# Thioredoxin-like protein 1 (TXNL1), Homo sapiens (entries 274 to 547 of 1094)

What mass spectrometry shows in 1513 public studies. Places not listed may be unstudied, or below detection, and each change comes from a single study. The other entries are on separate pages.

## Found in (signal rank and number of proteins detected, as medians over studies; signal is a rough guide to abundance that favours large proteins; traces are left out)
white matter  rank 590 of 2600 (5 studies, 340 to 900)
SeAx cells  rank 680 of 3500 (1 study)
MelJuSo cells  rank 820 of 5000 (2 studies, 740 to 910)
LM3 cells  rank 840 of 5300 (1 study)
menstrual blood-derived mesenchymal stem cells  rank 420 of 1300 (1 study)
testicular peritubular cells  rank 590 of 2600 (2 studies, 550 to 630)
Jurkat cells  rank 870 of 5600 (19 studies, middle half 690 to 1000)
olfactory neuroepithelial cells  rank 630 of 2900 (1 study)
rectal cancer  rank 740 of 4000 (1 study)
intestinal organoid monolayers (Homo sapiens with microbial community)  rank 930 of 6300 (1 study)
HFFF-TERT fibroblasts (Homo sapiens with Human betaherpesvirus 5)  rank 980 of 7000 (2 studies, 370 to 1600)
oral squamous cell carcinoma  rank 790 of 4600 (1 study)
umbilical vein endothelial cells  rank 750 of 4100 (6 studies, 630 to 1600)
jejunal enterocytes  rank 920 of 6200 (1 study)
MEL202 R625G-DEG cells  rank 1000 of 7900 (1 study)
A549 cells (Homo sapiens with Influenza B virus)  rank 850 of 5300 (1 study)
trophoblast stem cells  rank 840 of 5200 (2 studies, 620 to 1100)
LS180 cells  rank 1200 of 11000 (1 study)
LS174T cells  rank 810 of 4700 (2 studies, 390 to 1200)
kidney tubulointerstitium  rank 970 of 6800 (1 study)
tear fluid  rank 610 of 2700 (6 studies, 310 to 820)
H441 cells  rank 1000 of 7600 (3 studies, 680 to 1200)
dermal lymphatic endothelial cells  rank 810 of 4600 (1 study)
KGN cells  rank 760 of 4100 (3 studies, 730 to 760)
Huh-7 Lunet cells  rank 620 of 2700 (1 study)
SU-DIPGXIII cells  rank 610 of 2600 (1 study)
iPSC-derived midbrain dopaminergic neurons  rank 980 of 6800 (2 studies, 680 to 1300)
thyroid  rank 520 of 1900 (3 studies, 360 to 960)
iPSC-derived cortical neurons  rank 880 of 5500 (2 studies, 630 to 1100)
Merkel cell carcinoma xenograft tumor (Homo sapiens with Mus musculus)  rank 1200 of 11000 (1 study)
bone marrow stromal cells  rank 630 of 2800 (2 studies, 540 to 720)
peripheral blood leukemia cells  rank 900 of 5600 (3 studies, 870 to 1200)
adrenal gland  rank 950 of 6300 (3 studies, 940 to 1500)
HaCaT cells (Homo sapiens with Human alphaherpesvirus 1)  rank 910 of 5800 (1 study)
MD55A3 cells  rank 1100 of 7700 (1 study)
glioblastoma stem cells  rank 700 of 3400 (1 study)
iPSC-derived endothelial cells  rank 990 of 6700 (1 study)
EOL-1 cells  rank 920 of 5900 (1 study)
KM12C cells  rank 990 of 6800 (1 study)
HK-2 cells (Homo sapiens with Severe acute respiratory syndrome coronavirus 2)  rank 800 of 4300 (1 study)
A431 cells  rank 950 of 6200 (4 studies, 460 to 1200)
esophagus  rank 710 of 3400 (5 studies, 440 to 1200)
bone marrow  rank 750 of 3800 (2 studies, 640 to 860)
Huh7 cells  rank 1000 of 7000 (12 studies, middle half 580 to 1300)
cardiac fibroblasts  rank 690 of 3200 (2 studies, 600 to 770)
dermal microvascular endothelial cells  rank 1000 of 6700 (2 studies, 540 to 1500)
blood platelets  rank 620 of 2600 (4 studies, 290 to 750)
THP-1 cells (Homo sapiens with Semliki Forest virus)  rank 860 of 4900 (1 study)
alveolar type 2 epithelial cells  rank 620 of 2600 (1 study)
RS4;11 cells  rank 930 of 5800 (1 study)
QBI-293 cells  rank 1000 of 7000 (1 study)
breast  rank 800 of 4200 (4 studies, 630 to 1400)
melanoma  rank 1100 of 7300 (3 studies, 260 to 2400)
SK-MEL-147 cells  rank 1100 of 8000 (1 study)
skin fibroblasts  rank 780 of 4100 (9 studies, middle half 400 to 860)
HCC1937 cells  rank 790 of 4100 (1 study)
amygdala  rank 510 of 1700 (1 study)
HFE cells  rank 510 of 1700 (1 study)
iPSC-derived astrocytes  rank 1000 of 6800 (4 studies, 400 to 1900)
ECRF24 cells  rank 710 of 3300 (1 study)
adipose tissue mast cells  rank 680 of 3000 (1 study)
T47D cells  rank 810 of 4300 (8 studies, middle half 640 to 960)
NCH82 cells  rank 630 of 2600 (1 study)
trophectoderm stem cells  rank 680 of 3000 (1 study)
MDA-MB-468 cells  rank 940 of 5600 (5 studies, 520 to 1600)
MOLT-16 cells  rank 720 of 3400 (1 study)
SNU-475 cells  rank 400 of 1000 (1 study)
tumor pericytes  rank 940 of 5600 (1 study)
granulosa cells  rank 800 of 4000 (4 studies, 460 to 1400)
CA1 region of hippocampus  rank 920 of 5300 (1 study)
lymphoblastoid cells  rank 760 of 3600 (2 studies, 410 to 1100)
neural stem cell spheroids  rank 650 of 2600 (1 study)
liver sinusoidal endothelial cells  rank 1000 of 6800 (1 study)
dermal fibroblasts  rank 930 of 5300 (10 studies, middle half 750 to 1000)
HepG2 cells  rank 980 of 6000 (20 studies, middle half 750 to 1500)
paraganglioma  rank 750 of 3500 (1 study)
THP-1 macrophages  rank 720 of 3200 (11 studies, middle half 540 to 920)
Panc-1 cells  rank 960 of 5600 (8 studies, middle half 640 to 1200)
Flp-In 293 cells  rank 1100 of 7700 (1 study)
HEK293 cells  rank 960 of 5500 (51 studies, middle half 780 to 1100)
KM12SM cells  rank 1100 of 6700 (1 study)
iPSC-derived cardiomyocytes  rank 880 of 4600 (8 studies, middle half 790 to 1000)
BT-549 cells  rank 990 of 5900 (4 studies, 360 to 2200)
brainstem organoids  rank 710 of 3000 (1 study)
HEK293 Flp-In cells  rank 1200 of 8400 (1 study)
left ventricle  rank 920 of 5000 (5 studies, 770 to 1100)
1BR3-hTERT cells  rank 1100 of 7400 (1 study)
HPDE cells  rank 660 of 2500 (1 study)
olfactory bulb  rank 720 of 3000 (2 studies, 690 to 740)
left atrial appendage  rank 610 of 2200 (1 study)
pancreatic duct-like organoids  rank 940 of 5200 (2 studies, 910 to 960)
HFF-1 cells  rank 890 of 4700 (4 studies, 540 to 1200)
urothelial tumoroids  rank 810 of 3800 (1 study)
gingiva  rank 500 of 1400 (1 study)
C-28/I2 cells  rank 810 of 3800 (1 study)
blood  rank 400 of 950 (3 studies, 320 to 500)
keratinocytes  rank 840 of 4100 (6 studies, 300 to 1200)
PL-21 cells  rank 1000 of 5700 (1 study)
SKM-1 cells  rank 1000 of 6000 (1 study)
UPMD2 cells  rank 740 of 3200 (1 study)
NCI-H1975 cells  rank 980 of 5500 (2 studies, 910 to 1000)
92-1 cells  rank 720 of 2900 (1 study)
MCF10A cells  rank 890 of 4500 (10 studies, middle half 740 to 1100)
HCA2 fibroblasts  rank 590 of 2000 (1 study)
BeWo b30 cells  rank 840 of 4000 (1 study)
HGEK-16 gingival keratinocytes (Homo sapiens with Aggregatibacter aphrophilus with Aggregatibacter actinomycetemcomitans)  rank 760 of 3300 (1 study)
urothelial tumor cells  rank 810 of 3700 (1 study)
ileum  rank 790 of 3500 (1 study)
U251 cells  rank 980 of 5400 (3 studies, 950 to 1400)
colon mucosa  rank 820 of 3700 (4 studies, 650 to 1100)
acute myeloid leukemia cells  rank 880 of 4300 (1 study)
SW480 cells  rank 1100 of 6500 (9 studies, middle half 830 to 1500)
urothelial cells (Homo sapiens with BK polyomavirus)  rank 1200 of 7500 (1 study)
monocyte-derived macrophages  rank 880 of 4300 (9 studies, middle half 640 to 1100)
HaCaT cells  rank 670 of 2500 (9 studies, middle half 520 to 770)
intrahepatic cholangiocarcinoma cell lines  rank 700 of 2700 (1 study)
urothelial cells  rank 1200 of 7500 (1 study)
A549 cells (Homo sapiens with Severe acute respiratory syndrome coronavirus 2)  rank 860 of 4100 (4 studies, 540 to 1200)
RCC4 cells  rank 1100 of 6300 (1 study)
cancer-associated fibroblasts  rank 1100 of 6700 (2 studies, 390 to 1800)
epidermal keratinocytes  rank 690 of 2600 (2 studies, 520 to 850)
bronchial epithelial cells (Homo sapiens with Severe acute respiratory syndrome coronavirus 2)  rank 1000 of 5400 (1 study)
A549 cells (Homo sapiens with Human adenovirus C serotype 5)  rank 1000 of 5600 (1 study)
A549-ACE2 cells  rank 1000 of 5700 (3 studies, 660 to 2600)
SD-1 cells  rank 1000 of 5700 (1 study)
ALL-SIL cells  rank 780 of 3300 (1 study)
pericytes (Homo sapiens with Severe acute respiratory syndrome coronavirus 2)  rank 1100 of 6500 (1 study)
MCF-7 cells  rank 890 of 4200 (34 studies, middle half 650 to 1400)
KM12L4a cells  rank 1000 of 5600 (1 study)
Huh7 xenograft tumor (Homo sapiens with Mus musculus)  rank 910 of 4400 (1 study)
ML-2 cells  rank 1000 of 5800 (1 study)
fibroblasts (Homo sapiens with Murine respirovirus)  rank 1200 of 7300 (1 study)
H460 cells  rank 950 of 4800 (2 studies, 830 to 1100)
T cells  rank 840 of 3700 (7 studies, 610 to 1000)
451Lu cells  rank 860 of 4000 (1 study)
primary hepatocytes  rank 960 of 4900 (3 studies, 820 to 980)
A549-ACE2 cells (Homo sapiens with Severe acute respiratory syndrome coronavirus 2)  rank 1000 of 5700 (3 studies, 730 to 2400)
IMR-32 cells  rank 780 of 3200 (1 study)
embryoid bodies  rank 1200 of 7200 (1 study)
colorectal tumor  rank 880 of 4000 (5 studies, 480 to 1400)
frontal cortex  rank 820 of 3500 (6 studies, 540 to 1100)
pancreatic neuroendocrine neoplasm  rank 1200 of 7000 (1 study)
pluripotent stem cell-derived neurons  rank 890 of 4100 (1 study)
ovary  rank 840 of 3600 (2 studies, 570 to 1100)
CD4+ T cells  rank 1000 of 5200 (4 studies, 860 to 2400)
NUGC cells  rank 660 of 2200 (1 study)
HGEK-16 gingival keratinocytes  rank 780 of 3100 (1 study)
pericytes (Homo sapiens with Human immunodeficiency virus 1 with Severe acute respiratory syndrome coronavirus 2)  rank 1100 of 6500 (1 study)
HPAF-II cells  rank 730 of 2700 (3 studies, 680 to 1500)
drain fluid  rank 540 of 1500 (1 study)
bone marrow mesenchymal progenitor cells  rank 830 of 3500 (1 study)
N/TERT keratinocytes  rank 960 of 4700 (1 study)
AMO-1 cells  rank 880 of 3900 (2 studies, 850 to 910)
bronchial epithelial cells (Homo sapiens with Severe acute respiratory syndrome-related coronavirus)  rank 1000 of 5400 (1 study)
placenta  rank 560 of 1600 (3 studies, 540 to 1200)
IMR-90 cells  rank 1200 of 7500 (1 study)
hippocampus  rank 910 of 4100 (4 studies, 620 to 1000)
breast cell lines  rank 690 of 2300 (1 study)
coronary artery endothelial cells  rank 890 of 3900 (4 studies, 250 to 1300)
SK-N-SH cells (Homo sapiens with Severe acute respiratory syndrome coronavirus 2)  rank 970 of 4600 (1 study)
memory T cells  rank 1100 of 5500 (1 study)
A431/CCKBR cells  rank 840 of 3500 (1 study)
pancreatic tumor  rank 1000 of 5100 (4 studies, 870 to 1200)
Hs 578T cells  rank 1100 of 5600 (2 studies, 320 to 1800)
ES-2 cells  rank 990 of 4800 (1 study)
urinary bladder  rank 790 of 3100 (2 studies, 720 to 860)
meninges  rank 750 of 2800 (2 studies, 530 to 980)
HPNE cells  rank 1000 of 4900 (1 study)
Caki-1 cells  rank 670 of 2200 (3 studies, 650 to 1000)
OV81.2 cells  rank 1200 of 7200 (1 study)
stem cell-derived cerebral organoids  rank 1100 of 5600 (1 study)
143B cells  rank 960 of 4500 (1 study)
perirhinal cortex  rank 1000 of 4900 (1 study)
MNT-1 cells  rank 1100 of 5800 (2 studies, 640 to 1500)
embryonic stem cells  rank 1200 of 7100 (6 studies, 520 to 3200)
Huh7 cells (Homo sapiens with Dengue virus)  rank 610 of 1800 (1 study)
TEX cells  rank 1200 of 6800 (1 study)
left atrium  rank 1000 of 5300 (1 study)
THP-1 cells  rank 960 of 4400 (17 studies, middle half 620 to 1100)
kidney tubular epithelial cells  rank 1400 of 9200 (1 study)
RD cells  rank 1300 of 7700 (2 studies, 720 to 1800)
mature monocyte-derived dendritic cells (Homo sapiens with human herpesvirus 2)  rank 900 of 3800 (1 study)
bone marrow plasma cells  rank 1000 of 4900 (2 studies, 860 to 1200)
olfactory mucosa  rank 840 of 3300 (1 study)
tumor-associated macrophages  rank 990 of 4700 (2 studies, 820 to 1200)
NALM-6 cells  rank 1300 of 8100 (1 study)
NB4 cells  rank 1000 of 4900 (2 studies, 920 to 1100)
glioblastoma tumor  rank 820 of 3100 (1 study)
LN-18 cells  rank 690 of 2300 (1 study)
HGEK-16 gingival keratinocytes (Homo sapiens with Aggregatibacter aphrophilus)  rank 840 of 3300 (1 study)
MOLT-4 cells  rank 1100 of 5600 (2 studies, 950 to 1200)
honeycomb cyst airway  rank 870 of 3500 (1 study)
skin  rank 860 of 3400 (11 studies, middle half 790 to 1100)
iPS cells  rank 850 of 3400 (5 studies, 450 to 1100)
MRC-5 cells  rank 870 of 3500 (3 studies, 700 to 1600)
entorhinal cortex  rank 1000 of 4800 (1 study)
cytotrophoblast progenitor cells  rank 790 of 2900 (1 study)
RC-K8 cells  rank 1300 of 7800 (1 study)
colorectal adenoma  rank 1100 of 5200 (2 studies, 1000 to 1100)
Hs 766T cells  rank 720 of 2400 (2 studies, 700 to 750)
peripheral blood mononuclear cells  rank 1100 of 5900 (5 studies, 590 to 1200)
carotid atherosclerotic plaque  rank 810 of 3000 (2 studies, 760 to 870)
monocyte-derived mature dendritic cells  rank 920 of 3900 (1 study)
HK-2 cells  rank 1000 of 4600 (2 studies, 260 to 1700)
macrophages  rank 890 of 3600 (2 studies, 840 to 950)
fibroblasts  rank 1100 of 5700 (6 studies, 700 to 2400)
BEAS-2B cells  rank 740 of 2500 (3 studies, 390 to 1200)
H1944 cells  rank 770 of 2700 (1 study)
SK-N-SH cells (Homo sapiens with Japanese encephalitis virus)  rank 840 of 3200 (1 study)
iPSC-derived dopaminergic neurons  rank 1400 of 8800 (1 study)
head and neck squamous cell carcinoma tumor  rank 1400 of 9200 (1 study)
SK-N-SH cells (Homo sapiens with West Nile virus)  rank 840 of 3200 (1 study)
pancreatic cancer cells  rank 1200 of 6300 (3 studies, 710 to 2900)
oocytes  rank 660 of 1900 (1 study)
glomeruli  rank 950 of 4000 (2 studies, 660 to 1200)
bone marrow mesenchymal stem cells  rank 950 of 4000 (3 studies, 900 to 1800)
colon  rank 990 of 4300 (8 studies, middle half 980 to 1000)
iPSC-derived cardiac cells  rank 1200 of 6800 (1 study)
HFFF2 cells  rank 1200 of 6700 (1 study)
ovarian clear cell carcinoma cells  rank 1200 of 6100 (1 study)
OMM2.3 cells  rank 870 of 3300 (1 study)
RPE1 cells  rank 830 of 3000 (5 studies, 720 to 1200)
tumor interstitial fluid  rank 560 of 1400 (2 studies, 290 to 830)
bone marrow mesenchymal stromal cells  rank 1100 of 4800 (2 studies, 1000 to 1100)
U-87 MG cells  rank 1300 of 7400 (3 studies, 1100 to 1400)
epidermis of skin equivalent  rank 920 of 3700 (1 study)
RD cells (Homo sapiens with Enterovirus A71)  rank 770 of 2600 (1 study)
iPSC-derived skeletal muscle cells  rank 520 of 1200 (1 study)
mature monocyte-derived dendritic cells  rank 940 of 3800 (1 study)
pericytes  rank 1200 of 6500 (1 study)
OVSAHO cells  rank 1100 of 5000 (1 study)
cerebellar cortex  rank 590 of 1500 (1 study)
HEK293T cells  rank 1100 of 5400 (44 studies, middle half 860 to 1300)
differentiated neural progenitor cells  rank 1200 of 5900 (1 study)
MDA-MB-231 cells  rank 980 of 4100 (40 studies, middle half 690 to 1300)
SK-N-SH cells  rank 880 of 3300 (1 study)
peripheral blood AML blasts  rank 1100 of 5500 (1 study)
retina  rank 980 of 4100 (2 studies, 900 to 1100)
OCI-AML5 cells  rank 1200 of 5900 (1 study)
sonicate fluid  rank 670 of 1900 (2 studies, 480 to 850)
right atrium  rank 1100 of 5200 (2 studies, 970 to 1300)
sperm  rank 790 of 2600 (9 studies, middle half 540 to 1100)
BPH1 cells  rank 620 of 1600 (1 study)
epithelial cells  rank 830 of 2900 (1 study)
gastric cancer cell lines  rank 1300 of 7500 (1 study)
T24 cells  rank 850 of 3000 (3 studies, 270 to 950)
heart left ventricle  rank 870 of 3100 (5 studies, 690 to 1500)
surgical drain fluid  rank 640 of 1700 (1 study)
metastatic pancreatic ductal adenocarcinoma tumor  rank 1300 of 7000 (1 study)
nasal epithelium ALI culture (Homo sapiens with Severe acute respiratory syndrome coronavirus 2)  rank 1000 of 4300 (1 study)
patient-derived glioblastoma cells  rank 1000 of 4100 (1 study)
HEK293A cells  rank 1000 of 4400 (1 study)
A-498 cells  rank 1200 of 5300 (2 studies, 610 to 1700)
colon organoids  rank 910 of 3300 (3 studies, 910 to 970)
prefrontal cortex  rank 640 of 1600 (3 studies, 420 to 1400)
monocyte-derived mature dendritic cells (Homo sapiens with Human alphaherpesvirus 2)  rank 980 of 3900 (1 study)
Tig120 fibroblasts  rank 930 of 3500 (1 study)
femoral artery  rank 950 of 3600 (1 study)
LGG275 astrocytoma cells  rank 1200 of 5300 (1 study)
iPSC-derived macrophages  rank 1100 of 4500 (4 studies, 790 to 1300)
skeletal muscle  rank 730 of 2100 (16 studies, middle half 590 to 960)
nasal epithelium ALI culture  rank 1000 of 4300 (1 study)
iris  rank 830 of 2800 (1 study)
monocyte-derived dendritic cells  rank 730 of 2100 (1 study)
OSU-CLL cells  rank 460 of 840 (1 study)
upper respiratory tract swabs (Homo sapiens with Severe acute respiratory syndrome coronavirus 2)  rank 550 of 1200 (1 study)
PNT1A cells  rank 1200 of 5300 (1 study)
foreskin fibroblasts  rank 870 of 3000 (3 studies, 860 to 1400)
HGEK-16 gingival keratinocytes (Homo sapiens with Aggregatibacter actinomycetemcomitans)  rank 920 of 3300 (1 study)
cardiac organoids  rank 1200 of 5200 (2 studies, 1100 to 1200)
K029A cells  rank 1300 of 6600 (1 study)
dermal interstitial fluid  rank 570 of 1300 (1 study)
B-ALL cells  rank 680 of 1800 (1 study)
Huh7 cells (Homo sapiens with Severe acute respiratory syndrome coronavirus 2)  rank 1200 of 5900 (2 studies, 730 to 1700)